Guaiacol

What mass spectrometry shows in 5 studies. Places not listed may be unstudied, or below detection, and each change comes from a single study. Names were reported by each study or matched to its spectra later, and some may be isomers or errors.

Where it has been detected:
- urine (Homo sapiens) [2 studies]
- feces (Homo sapiens) [2 studies]
- feces (Mus musculus) [1 study]